## K Homology domain-containing protein (5570534), Aedes aegypti

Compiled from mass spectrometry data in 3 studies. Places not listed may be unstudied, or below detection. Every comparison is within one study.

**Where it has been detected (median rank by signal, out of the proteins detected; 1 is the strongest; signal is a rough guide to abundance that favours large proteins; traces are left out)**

- testis (Aedes aegypti with Wolbachia pipientis)	#190 of 2400 (1 study)
- midgut	#240 of 2900 (1 study)
- Aag-2 cells	#520 of 1400 (1 study)
- Aag-2 cells (Aedes aegypti with Chikungunya virus)	#530 of 1300 (1 study)

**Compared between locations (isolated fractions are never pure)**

- early embryo vs testis [Aedes aegypti]: quantified only in testis (n=3)